## Arabidopsis thaliana SR45 – Serine/arginine-rich splicing factor SR45 [Q9SEE9]

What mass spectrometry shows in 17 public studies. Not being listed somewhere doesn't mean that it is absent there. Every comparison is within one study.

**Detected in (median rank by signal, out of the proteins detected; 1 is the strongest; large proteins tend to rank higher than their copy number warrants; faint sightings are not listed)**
seedling | rank 2000 of 5400 (5 studies, 1000 to 2500)
mature pollen | rank 1700 of 3700 (1 study)
root | rank 2800 of 7600 (3 studies, 1800 to 4400)
cell suspension culture | rank 3100 of 4800 (1 study)

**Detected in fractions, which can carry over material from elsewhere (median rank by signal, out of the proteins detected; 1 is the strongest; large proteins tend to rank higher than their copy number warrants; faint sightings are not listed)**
leaf nuclei, nuclear extract | rank 370 of 1600 (1 study)
inflorescence, nuclei-enriched extract | rank 630 of 3200 (1 study)

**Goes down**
Arabidopsis thaliana Col-0 plants | carbon starvation vs control with carbon | 2.4-fold (n=4)
Arabidopsis thaliana Col-0 plants | nitrogen starvation vs control with nitrogen | 2.8-fold (n=4)
Arabidopsis thaliana plants | carbon starvation vs control with carbon, in atg5 knockout | 3.9-fold (n=4)
Arabidopsis thaliana plants | carbon starvation vs control with carbon, in atg7 knockout | 4.1-fold (n=4); this study has 2 more such comparisons

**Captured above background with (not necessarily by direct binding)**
anti-FLAG pull-downs from flowers of Arabidopsis thaliana | NRPD1-3xFLAG pull-down vs nrpd1-3 mutant without tag | 3.7-fold (n=3)
streptavidin pull-downs from 10-day-old Arabidopsis thaliana seedlings | ACINUS-TurboID vs TurboID-YFP control | 62-fold (n=3)
streptavidin pull-downs from 10-day-old Arabidopsis thaliana seedlings | ACINUSΔRSB-TurboID vs TurboID-YFP control | 3.4-fold (n=3)
streptavidin pull-downs from 10-day-old Arabidopsis thaliana seedlings | PININ-TurboID vs TurboID-YFP control | 10-fold (n=3)
anti-GFP pull-downs from total extracts of 10-day-old Arabidopsis thaliana seedlings | ACINUS-VENUS-TurboID pull-down vs YFP-TurboID control pull-down | quantified only in ACINUS bait (n=3)
anti-GFP pull-downs from nucleus-enriched extracts of 10-day-old Arabidopsis thaliana seedlings | ACINUS-VENUS-TurboID pull-down vs YFP-TurboID control pull-down | 160-fold (n=3)
streptavidin pull-downs from biotin-treated Arabidopsis thaliana seedlings expressing TurboID fusions | RSB-TurboID pull-down vs YFP-TurboID control | 27-fold (n=3)
streptavidin pull-downs from biotin-treated Arabidopsis thaliana seedlings expressing TurboID fusions | TGH-TurboID pull-down vs YFP-TurboID control | 2.3-fold (n=3)

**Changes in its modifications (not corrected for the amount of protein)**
S289 phosphorylation (Q9SEE9): Arabidopsis thaliana suspension cell cultures | phosphate vs phosphate-starved | 5-fold lower (n=4)